## Core histone macro-H2A.1 (MACROH2A1) in Gallus gallus

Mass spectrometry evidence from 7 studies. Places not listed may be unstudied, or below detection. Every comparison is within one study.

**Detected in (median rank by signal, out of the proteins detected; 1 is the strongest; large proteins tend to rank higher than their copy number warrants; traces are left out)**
- brain: no. 250 of 6300 (1 study)
- bursa of Fabricius (Gallus gallus with Reticuloendotheliosis virus): no. 840 of 5600 (1 study)
- liver: no. 1400 of 5300 (1 study)
- DT40 cells: no. 1500 of 5100 (2 studies, 1500 to 1600)
- breast muscle: no. 890 of 1300 (1 study)

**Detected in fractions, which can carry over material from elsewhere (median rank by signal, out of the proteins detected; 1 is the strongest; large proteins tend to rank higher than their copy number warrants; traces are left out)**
- cultured cells, chromosome scaffold: no. 8 of 99 (1 study)
- DT40 cells, chromatin: no. 140 of 4200 (1 study)